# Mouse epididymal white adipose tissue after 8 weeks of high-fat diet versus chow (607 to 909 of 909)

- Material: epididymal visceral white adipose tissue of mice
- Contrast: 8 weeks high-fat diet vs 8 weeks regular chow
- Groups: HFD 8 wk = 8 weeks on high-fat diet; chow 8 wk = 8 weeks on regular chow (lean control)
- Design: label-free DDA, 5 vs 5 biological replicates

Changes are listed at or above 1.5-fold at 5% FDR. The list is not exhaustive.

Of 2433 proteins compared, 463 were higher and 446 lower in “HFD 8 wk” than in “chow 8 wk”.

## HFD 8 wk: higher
- Pkm (Pyruvate kinase PKM) | 2.7×, q=8e-05
- Ctsb (Cathepsin B) | 2.6×, q=0.01
- Rab8b (Ras-related protein Rab-8B) | 2.6×, q=0.04
- Tubb6 (Tubulin beta-6 chain) | 2.6×, q=0.01
- Atp6v1h (V-type proton ATPase subunit H) | 2.6×, q=0.0008
- Ddi2 (Protein DDI1 homolog 2) | 2.6×, q=0.05
- Ubap2l (Ubiquitin-associated protein 2-like) | 2.6×, q=0.01
- Baiap2 (BAR/IMD domain-containing adapter protein 2) | 2.6×, q=0.04
- Ogn (Mimecan) | 2.6×, q=0.007
- Tes (Testin) | 2.6×, q=0.04
- Pltp (Phospholipid transfer protein) | 2.6×, q=0.02
- Isyna1 (Inositol-3-phosphate synthase 1) | 2.6×, q=0.01
- Arf4 (ADP-ribosylation factor 4) | 2.5×, q=0.04
- Wdr1 (WD repeat-containing protein 1) | 2.5×, q=0.005
- Khdrbs1 (KH domain-containing, RNA-binding, signal transduction-associated protein 1) | 2.5×, q=0.008
- Nans (N-acetylneuraminate-9-phosphate synthase) | 2.5×, q=0.004
- Sf3a1 (Splicing factor 3A subunit 1) | 2.5×, q=0.02
- Eps15 (Epidermal growth factor receptor substrate 15) | 2.5×, q=0.002
- Rps17 (Small ribosomal subunit protein eS17) | 2.5×, q=0.002
- Ezr (Ezrin) | 2.5×, q=0.01
- Hsph1 (Heat shock protein 105 kDa) | 2.5×, q=0.01
- Farsa (Phenylalanine--tRNA ligase alpha subunit) | 2.5×, q=0.008
- Ppfibp1 (Liprin-beta-1) | 2.4×, q=0.02
- Pfdn6 (Prefoldin subunit 6) | 2.4×, q=0.01
- Pdlim2 (PDZ and LIM domain protein 2) | 2.4×, q=0.01
- Matr3 (Matrin-3) | 2.4×, q=0.006
- Hspa1a/Hspa1b (Heat shock 70 kDa protein 1A) | 2.4×, q=0.005
- Coro1c (Coronin-1C) | 2.4×, q=0.007
- Actn1 (Alpha-actinin-1) | 2.4×, q=0.0004
- Ktn1 (Kinectin) | 2.4×, q=0.03
- Lamp2 (Lysosome-associated membrane glycoprotein 2) | 2.4×, q=0.0009
- Snrnp70 (U1 small nuclear ribonucleoprotein 70 kDa) | 2.4×, q=0.02
- Cstb (Cystatin-B) | 2.4×, q=0.005
- Polr2h (DNA-directed RNA polymerases I, II, and III subunit RPABC3) | 2.3×, q=0.03
- Atp6v1f (V-type proton ATPase subunit F) | 2.3×, q=0.006
- Cdc37 (Hsp90 co-chaperone Cdc37) | 2.3×, q=0.02
- Hexa (Beta-hexosaminidase subunit alpha) | 2.3×, q=0.03
- Ddx19a (ATP-dependent RNA helicase DDX19A) | 2.3×, q=0.02
- Api5 (Apoptosis inhibitor 5) | 2.3×, q=0.002
- Mvp (Major vault protein) | 2.3×, q=0.008
- Ruvbl1 (RuvB-like 1) | 2.3×, q=0.05
- Acot7 (Cytosolic acyl coenzyme A thioester hydrolase) | 2.3×, q=0.006
- Tagln2 (Transgelin-2) | 2.3×, q=0.0002
- Pfn1 (Profilin-1) | 2.3×, q=0.0003
- Man2a1 (Alpha-mannosidase 2) | 2.3×, q=0.03
- Snrpd1 (Small nuclear ribonucleoprotein Sm D1) | 2.2×, q=0.01
- Ap3d1 (AP-3 complex subunit delta-1) | 2.2×, q=0.04
- Ap3b1 (AP-3 complex subunit beta-1) | 2.2×, q=0.04
- Anxa4 (Annexin A4) | 2.2×, q=0.007
- Fbln1 (Fibulin-1) | 2.2×, q=0.04
- Col6a5 (Collagen alpha-5(VI) chain) | 2.2×, q=0.001
- Osgep (tRNA N6-adenosine threonylcarbamoyltransferase) | 2.2×, q=0.04
- Hp1bp3 (Heterochromatin protein 1-binding protein 3) | 2.2×, q=0.02
- Srp54 (Signal recognition particle subunit SRP54) | 2.2×, q=0.02
- Ugdh (UDP-glucose 6-dehydrogenase) | 2.2×, q=0.003
- Prdx1 (Peroxiredoxin-1) | 2.2×, q=0.01
- Prep (Prolyl endopeptidase) | 2.2×, q=0.03
- Snca (Alpha-synuclein) | 2.1×, q=0.02
- Fn1 (Fibronectin) | 2.1×, q=0.0004
- Naalad2 (N-acetylated-alpha-linked acidic dipeptidase 2) | 2.1×, q=0.02
- Impdh2 (Inosine-5'-monophosphate dehydrogenase 2) | 2.1×, q=0.02
- Anxa7 (Annexin A7) | 2.1×, q=0.05
- Eftud2 (116 kDa U5 small nuclear ribonucleoprotein component) | 2.1×, q=0.01
- Ubxn4 (UBX domain-containing protein 4) | 2.1×, q=0.04
- Sfxn3 (Sideroflexin-3) | 2.1×, q=0.003
- Hnrnpu (Heterogeneous nuclear ribonucleoprotein U) | 2.1×, q=0.02
- Atp6v1g1 (V-type proton ATPase subunit G 1) | 2.1×, q=0.02
- Rnh1 (Ribonuclease inhibitor) | 2.1×, q=0.007
- Twf1 (Twinfilin-1) | 2.1×, q=0.01
- Glb1 (Beta-galactosidase) | 2.1×, q=0.01
- Gltp (Glycolipid transfer protein) | 2.1×, q=0.02
- Copz1 (Coatomer subunit zeta-1) | 2.1×, q=0.02
- Gmps (GMP synthase [glutamine-hydrolyzing]) | 2×, q=0.03
- Rbm3 (RNA-binding protein 3) | 2×, q=0.03
- Eea1 (Early endosome antigen 1) | 2×, q=0.04
- Rbbp4 (Histone-binding protein RBBP4) | 2×, q=0.03
- Aars1 (Alanine--tRNA ligase, cytoplasmic) | 2×, q=0.003
- Dnajb11 (DnaJ homolog subfamily B member 11) | 2×, q=0.006
- Erp44 (Endoplasmic reticulum resident protein 44) | 2×, q=0.03
- Psmd3 (26S proteasome non-ATPase regulatory subunit 3) | 2×, q=0.05
- Sel1l (Protein sel-1 homolog 1) | 2×, q=0.05
- Akr1a1 (Aldo-keto reductase family 1 member A1) | 2×, q=0.005
- Hyou1 (Hypoxia up-regulated protein 1) | 2×, q=0.04
- Hsp90b1 (Endoplasmin) | 2×, q=0.002
- Txn (Thioredoxin) | 2×, q=0.006
- Arl6ip5 (PRA1 family protein 3) | 2×, q=0.02
- Snx17 (Sorting nexin-17) | 2×, q=0.04
- Pitpna (Phosphatidylinositol transfer protein alpha isoform) | 2×, q=0.001
- Gsr (Glutathione reductase, mitochondrial) | 2×, q=0.005
- Mtdh (Protein LYRIC) | 2×, q=0.02
- Myh9 (Myosin-9) | 1.9×, q=0.002
- Trim28 (Transcription intermediary factor 1-beta) | 1.9×, q=0.009
- Dpysl2 (Dihydropyrimidinase-related protein 2) | 1.9×, q=0.005
- Ostf1 (Osteoclast-stimulating factor 1) | 1.9×, q=0.003
- Tardbp (TAR DNA-binding protein 43) | 1.9×, q=0.01
- Rhog (Rho-related GTP-binding protein RhoG) | 1.9×, q=0.02
- Stat3 (Signal transducer and activator of transcription 3) | 1.9×, q=0.03
- Actb (Actin, cytoplasmic 1) | 1.9×, q=0.01
- Necap2 (Adaptin ear-binding coat-associated protein 2) | 1.9×, q=0.04
- Hnrnpm (Heterogeneous nuclear ribonucleoprotein M) | 1.9×, q=0.02
- Lars1 (Leucine--tRNA ligase, cytoplasmic) | 1.9×, q=0.02
- Flna (Filamin-A) | 1.9×, q=0.0009
- Stx7 (Syntaxin-7) | 1.9×, q=0.03
- Tpp1 (Tripeptidyl-peptidase 1) | 1.9×, q=0.009
- Plec (Plectin) | 1.9×, q=0.005
- H2ax (Histone H2AX) | 1.8×, q=0.05
- Kpna6/Kpna1 (Importin subunit alpha-7) | 1.8×, q=0.03
- Ehd4 (EH domain-containing protein 4) | 1.8×, q=0.003
- Eif3c (Eukaryotic translation initiation factor 3 subunit C) | 1.8×, q=0.007
- Palld (Palladin) | 1.8×, q=0.02
- Ddost (Dolichyl-diphosphooligosaccharide--protein glycosyltransferase 48 kDa subunit) | 1.8×, q=0.01
- Marcks (Myristoylated alanine-rich C-kinase substrate) | 1.8×, q=0.02
- Dnajc3 (DnaJ homolog subfamily C member 3) | 1.8×, q=0.05
- Anxa3 (Annexin A3) | 1.8×, q=0.007
- Sugt1 (Protein SGT1 homolog) | 1.8×, q=0.01
- Tpr (Nucleoprotein TPR) | 1.8×, q=0.03
- Ran (GTP-binding nuclear protein Ran) | 1.8×, q=0.03
- Rpsa (Small ribosomal subunit protein uS2) | 1.8×, q=0.04
- Tpm4 (Tropomyosin alpha-4 chain) | 1.8×, q=0.005
- Pgam1 (Phosphoglycerate mutase 1) | 1.8×, q=0.004
- Chmp4b (Charged multivesicular body protein 4b) | 1.8×, q=0.04
- Eif4a1 (Eukaryotic initiation factor 4A-I) | 1.8×, q=0.02
- Rpl10a (Large ribosomal subunit protein uL1) | 1.8×, q=0.05
- Kif5b (Kinesin-1 heavy chain) | 1.8×, q=0.01
- Cfl1 (Cofilin-1) | 1.8×, q=0.02
- Rars1 (Arginine--tRNA ligase, cytoplasmic) | 1.8×, q=0.01
- Hspa5 (Endoplasmic reticulum chaperone BiP) | 1.7×, q=0.001
- Rplp2 (Large ribosomal subunit protein P2) | 1.7×, q=0.02
- Tln1 (Talin-1) | 1.7×, q=0.003
- Commd9 (COMM domain-containing protein 9) | 1.7×, q=0.04
- Flnb (Filamin-B) | 1.7×, q=0.02
- Gda (Guanine deaminase) | 1.7×, q=0.03
- Lmna (Prelamin-A/C) | 1.7×, q=0.04
- Rps5 (Small ribosomal subunit protein uS7) | 1.7×, q=0.01
- Rpn2 (Dolichyl-diphosphooligosaccharide--protein glycosyltransferase subunit 2) | 1.7×, q=0.01
- Rack1 (Small ribosomal subunit protein RACK1) | 1.7×, q=0.03
- Adgre5 (Adhesion G protein-coupled receptor E5) | 1.7×, q=0.05
- Myl6 (Myosin light polypeptide 6) | 1.6×, q=0.05
- Fabp5 (Fatty acid-binding protein 5) | 1.6×, q=0.02
- Rrbp1 (Ribosome-binding protein 1) | 1.6×, q=0.03
- Hnrnpd (Heterogeneous nuclear ribonucleoprotein D0) | 1.6×, q=0.04
- Macroh2a1 (Core histone macro-H2A.1) | 1.6×, q=0.01
- Uggt1 (UDP-glucose:glycoprotein glucosyltransferase 1) | 1.5×, q=0.03
- Rps7 (Small ribosomal subunit protein eS7) | 1.5×, q=0.04
- Vars1 (Valine--tRNA ligase) | 1.5×, q=0.05
- Rplp0 (Large ribosomal subunit protein uL10) | 1.5×, q=0.01
- Copb2 (Coatomer subunit beta') | 1.5×, q=0.03
- Cltc (Clathrin heavy chain 1) | 1.5×, q=0.006
- Hnrnpab (Heterogeneous nuclear ribonucleoprotein A/B) | 1.5×, q=0.03

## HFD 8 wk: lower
- Pon2 (Serum paraoxonase/arylesterase 2) | 2.5×, q=0.005
- H6pd (GDH/6PGL endoplasmic bifunctional protein) | 2.5×, q=0.0004
- Napepld (N-acyl-phosphatidylethanolamine-hydrolyzing phospholipase D) | 2.5×, q=0.04
- Aqp1 (Aquaporin-1) | 2.5×, q=0.003
- H2-Eb1 (H-2 class II histocompatibility antigen, I-A beta chain) | 2.5×, q=0.05
- Scp2 (Sterol carrier protein 2) | 2.4×, q=0.001
- Cat (Catalase) | 2.4×, q=0.0008
- Slc25a1 (Tricarboxylate transport protein, mitochondrial) | 2.4×, q=0.01
- Sod3 (Extracellular superoxide dismutase [Cu-Zn]) | 2.4×, q=0.008
- Immt (MICOS complex subunit Mic60) | 2.4×, q=0.007
- Tnks1bp1 (182 kDa tankyrase-1-binding protein) | 2.4×, q=0.02
- Nid1 (Nidogen-1) | 2.4×, q=0.002
- Gstm1 (Glutathione S-transferase Mu 1) | 2.4×, q=0.002
- Alad (Delta-aminolevulinic acid dehydratase) | 2.4×, q=0.03
- Ca2 (Carbonic anhydrase 2) | 2.4×, q=0.007
- Acat1 (Acetyl-CoA acetyltransferase, mitochondrial) | 2.4×, q=0.0001
- Rab6a/Rab6b (Ras-related protein Rab-6A) | 2.4×, q=0.01
- Pnp (Purine nucleoside phosphorylase) | 2.4×, q=0.03
- Sdha (Succinate dehydrogenase [ubiquinone] flavoprotein subunit, mitochondrial) | 2.3×, q=0.009
- Uqcrb (Cytochrome b-c1 complex subunit 7) | 2.3×, q=0.02
- Col4a2 (Collagen alpha-2(IV) chain) | 2.3×, q=0.003
- Coq9 (Ubiquinone biosynthesis protein COQ9, mitochondrial) | 2.3×, q=0.04
- Ppm1a (Protein phosphatase 1A) | 2.3×, q=0.02
- Abhd5 (1-acylglycerol-3-phosphate O-acyltransferase ABHD5) | 2.3×, q=0.003
- Gyg1 (Glycogenin-1) | 2.3×, q=0.007
- Eci1 (Enoyl-CoA delta isomerase 1, mitochondrial) | 2.3×, q=0.002
- Derl1 (Derlin-1) | 2.3×, q=0.01
- Alg2 (Alpha-1,3/1,6-mannosyltransferase ALG2) | 2.3×, q=0.05
- Chchd3 (MICOS complex subunit Mic19) | 2.3×, q=0.03
- Itih4 (Inter alpha-trypsin inhibitor, heavy chain 4) | 2.3×, q=0.007
- Galnt2 (Polypeptide N-acetylgalactosaminyltransferase 2) | 2.3×, q=0.02
- Uqcrc1 (Cytochrome b-c1 complex subunit 1, mitochondrial) | 2.3×, q=0.006
- Ndufa12 (NADH dehydrogenase [ubiquinone] 1 alpha subcomplex subunit 12) | 2.3×, q=0.04
- Sptbn1 (Spectrin beta chain, non-erythrocytic 1) | 2.3×, q=0.002
- Tmem43 (Transmembrane protein 43) | 2.3×, q=0.0004
- Col18a1 (Collagen alpha-1(XVIII) chain) | 2.3×, q=0.005
- Ak3 (GTP:AMP phosphotransferase AK3, mitochondrial) | 2.2×, q=0.01
- Hp (Haptoglobin) | 2.2×, q=0.01
- Adh1 (Alcohol dehydrogenase 1) | 2.2×, q=0.02
- Rmdn1 (Regulator of microtubule dynamics protein 1) | 2.2×, q=0.004
- Cspg4 (Chondroitin sulfate proteoglycan 4) | 2.2×, q=0.05
- Sgta (Small glutamine-rich tetratricopeptide repeat-containing protein alpha) | 2.2×, q=0.005
- Hspg2 (Basement membrane-specific heparan sulfate proteoglycan core protein) | 2.2×, q=0.0004
- Esyt2 (Extended synaptotagmin-2) | 2.2×, q=0.005
- Mmgt1 (ER membrane protein complex subunit 5) | 2.2×, q=0.03
- Tmem33 (Transmembrane protein 33) | 2.2×, q=0.02
- Lama4 (Laminin subunit alpha-4) | 2.2×, q=0.0002
- Acadsb (Short/branched chain specific acyl-CoA dehydrogenase, mitochondrial) | 2.2×, q=0.02
- Aldh7a1 (Alpha-aminoadipic semialdehyde dehydrogenase) | 2.2×, q=0.04
- Phpt1 (14 kDa phosphohistidine phosphatase) | 2.2×, q=0.02
- Ano10 (Anoctamin-10) | 2.2×, q=0.008
- Itga7 (Integrin alpha-7) | 2.2×, q=0.01
- Idh2 (Isocitrate dehydrogenase [NADP], mitochondrial) | 2.2×, q=0.01
- Mecr (Enoyl-[acyl-carrier-protein] reductase, mitochondrial) | 2.2×, q=0.03
- Pfkl (ATP-dependent 6-phosphofructokinase, liver type) | 2.2×, q=0.05
- Clybl (Citramalyl-CoA lyase, mitochondrial) | 2.2×, q=0.01
- Serpinf2 (Alpha-2-antiplasmin) | 2.2×, q=0.003
- Lap3 (Cytosol aminopeptidase) | 2.2×, q=0.003
- Nsdhl (Sterol-4-alpha-carboxylate 3-dehydrogenase, decarboxylating) | 2.2×, q=0.02
- Epb41l2 (Band 4.1-like protein 2) | 2.2×, q=0.004
- Mpst (3-mercaptopyruvate sulfurtransferase) | 2.2×, q=0.03
- Apoa1 (Apolipoprotein A-I) | 2.1×, q=0.04
- Cd36 (Platelet glycoprotein 4) | 2.1×, q=0.005
- Lyplal1 (Lysophospholipase-like protein 1) | 2.1×, q=0.04
- Psmd13 (26S proteasome non-ATPase regulatory subunit 13) | 2.1×, q=0.02
- Cpt2 (Carnitine O-palmitoyltransferase 2, mitochondrial) | 2.1×, q=0.002
- Gnai2 (Guanine nucleotide-binding protein G(i) subunit alpha-2) | 2.1×, q=0.002
- Gimap4 (GTPase IMAP family member 4) | 2.1×, q=0.01
- Dbi (Acyl-CoA-binding protein) | 2.1×, q=0.02
- Idh3g (Isocitrate dehydrogenase [NAD] subunit gamma 1, mitochondrial) | 2.1×, q=0.04
- Isoc1 (Isochorismatase domain-containing protein 1) | 2.1×, q=0.02
- Tf (Serotransferrin) | 2.1×, q=0.008
- Hebp1 (Heme-binding protein 1) | 2.1×, q=0.009
- Por (NADPH--cytochrome P450 reductase) | 2.1×, q=0.006
- Suclg2 (Succinate--CoA ligase [GDP-forming] subunit beta, mitochondrial) | 2×, q=0.02
- Oxct1 (Succinyl-CoA:3-ketoacid coenzyme A transferase 1, mitochondrial) | 2×, q=0.01
- Tpt1 (Translationally-controlled tumor protein) | 2×, q=0.003
- Ndufs3 (NADH dehydrogenase [ubiquinone] iron-sulfur protein 3, mitochondrial) | 2×, q=0.02
- Serpina1b (Alpha-1-antitrypsin 1-2) | 2×, q=0.005
- Decr1 (2,4-dienoyl-CoA reductase [(3E)-enoyl-CoA-producing], mitochondrial) | 2×, q=0.01
- Prdx6 (Peroxiredoxin-6) | 2×, q=0.03
- Slc25a10 (Mitochondrial dicarboxylate carrier) | 2×, q=0.01
- Ddt (D-dopachrome decarboxylase) | 2×, q=0.02
- Bcl2l13 (Bcl-2-like protein 13) | 2×, q=0.02
- Mgll (Monoglyceride lipase) | 2×, q=0.006
- Prdx2 (Peroxiredoxin-2) | 1.9×, q=0.008
- Gsta3 (Glutathione S-transferase A3) | 1.9×, q=0.009
- Pdha1 (Pyruvate dehydrogenase E1 component subunit alpha, somatic form, mitochondrial) | 1.9×, q=0.04
- Sacm1l (Phosphatidylinositol-3-phosphatase SAC1) | 1.9×, q=0.04
- Ech1 (Delta(3,5)-Delta(2,4)-dienoyl-CoA isomerase, mitochondrial) | 1.9×, q=0.01
- Hsd17b4 (Peroxisomal multifunctional enzyme type 2) | 1.9×, q=0.006
- Hspe1 (10 kDa heat shock protein, mitochondrial) | 1.9×, q=0.01
- Abhd14b (Putative protein-lysine deacylase ABHD14B) | 1.9×, q=0.02
- Aldoa (Fructose-bisphosphate aldolase A) | 1.9×, q=0.003
- Pdhb (Pyruvate dehydrogenase E1 component subunit beta, mitochondrial) | 1.9×, q=0.008
- Lamc1 (Laminin subunit gamma-1) | 1.9×, q=0.002
- Ehd1 (EH domain-containing protein 1) | 1.9×, q=0.005
- Fh (Fumarate hydratase, mitochondrial) | 1.9×, q=0.003
- Gc (Vitamin D-binding protein) | 1.9×, q=0.05
- Mdh1 (Malate dehydrogenase, cytoplasmic) | 1.9×, q=0.001
- Acyp1 (Acylphosphatase-1) | 1.9×, q=0.04
- Esyt1 (Extended synaptotagmin-1) | 1.9×, q=0.008
- Ndufs1 (NADH-ubiquinone oxidoreductase 75 kDa subunit, mitochondrial) | 1.9×, q=0.005
- Hmgcs1 (Hydroxymethylglutaryl-CoA synthase, cytoplasmic) | 1.9×, q=0.01
- Ndufv2 (NADH dehydrogenase [ubiquinone] flavoprotein 2, mitochondrial) | 1.9×, q=0.03
- Atp5f1c (ATP synthase F(1) complex subunit gamma, mitochondrial) | 1.8×, q=0.03
- Mpp1 (55 kDa erythrocyte membrane protein) | 1.8×, q=0.007
- Gnaq (Guanine nucleotide-binding protein G(q) subunit alpha) | 1.8×, q=0.01
- Etfb (Electron transfer flavoprotein subunit beta) | 1.8×, q=0.006
- Pzp (Pregnancy zone protein) | 1.8×, q=0.004
- Sptan1 (Spectrin alpha chain, non-erythrocytic 1) | 1.8×, q=0.001
- Slc25a4 (ADP/ATP translocase 1) | 1.8×, q=0.007
- Serpina1a (Alpha-1-antitrypsin 1-1) | 1.8×, q=0.007
- Gnas (Guanine nucleotide-binding protein G(s) subunit alpha isoforms short) | 1.8×, q=0.03
- Sec31a (Protein transport protein Sec31A) | 1.8×, q=0.02
- Dctn1 (Dynactin subunit 1) | 1.8×, q=0.03
- Nptn (Neuroplastin) | 1.8×, q=0.04
- Flot2 (Flotillin-2) | 1.8×, q=0.008
- Prdx5 (Peroxiredoxin-5, mitochondrial) | 1.8×, q=0.005
- Anxa6 (Annexin A6) | 1.8×, q=0.002
- Tinagl1 (Tubulointerstitial nephritis antigen-like) | 1.8×, q=0.04
- Serpina1d (Alpha-1-antitrypsin 1-4) | 1.8×, q=0.005
- Parva (Alpha-parvin) | 1.7×, q=0.005
- Cttn (Src substrate cortactin) | 1.7×, q=0.04
- Lpl (Lipoprotein lipase) | 1.7×, q=0.005
- Atp5mg (ATP synthase F(0) complex subunit g, mitochondrial) | 1.7×, q=0.02
- Coasy (Bifunctional coenzyme A synthase) | 1.7×, q=0.02
- Septin8 (Septin-8) | 1.7×, q=0.02
- Egfr (Epidermal growth factor receptor) | 1.7×, q=0.03
- Cbr1 (Carbonyl reductase [NADPH] 1) | 1.7×, q=0.02
- Tpi1 (Triosephosphate isomerase) | 1.7×, q=0.005
- Cs (Citrate synthase, mitochondrial) | 1.7×, q=0.01
- Alb (Albumin) | 1.7×, q=0.02
- Inhca (Inhibitor of carbonic anhydrase) | 1.7×, q=0.02
- Fabp4 (Fatty acid-binding protein, adipocyte) | 1.7×, q=0.009
- M6pr (Cation-dependent mannose-6-phosphate receptor) | 1.7×, q=0.02
- Prkar2b (cAMP-dependent protein kinase type II-beta regulatory subunit) | 1.7×, q=0.04
- Ndufb10 (NADH dehydrogenase [ubiquinone] 1 beta subcomplex subunit 10) | 1.7×, q=0.04
- Carhsp1 (Calcium-regulated heat stable protein 1) | 1.6×, q=0.02
- Uqcrc2 (Cytochrome b-c1 complex subunit 2, mitochondrial) | 1.6×, q=0.04
- Msra (Mitochondrial peptide methionine sulfoxide reductase) | 1.6×, q=0.04
- Mug1 (Murinoglobulin-1) | 1.6×, q=0.05
- Cp (Ceruloplasmin) | 1.6×, q=0.01
- S100a13 (Protein S100-A13) | 1.6×, q=0.04
- Sar1a (Small COPII coat GTPase SAR1A) | 1.6×, q=0.03
- Lamb1 (Laminin subunit beta-1) | 1.6×, q=0.04
- Hrg (Histidine-rich glycoprotein) | 1.6×, q=0.03
- Serpina1e (Alpha-1-antitrypsin 1-5) | 1.6×, q=0.03
- Psma6 (Proteasome subunit alpha type-6) | 1.6×, q=0.04
- Itgb1 (Integrin beta-1) | 1.5×, q=0.03
- C3 (Complement C3) | 1.5×, q=0.01
- Cyb5r3 (NADH-cytochrome b5 reductase 3) | 1.5×, q=0.02
- Ogdh (2-oxoglutarate dehydrogenase complex component E1) | 1.5×, q=0.01
- Acot9 (Acyl-coenzyme A thioesterase 9, mitochondrial) | 1.5×, q=0.05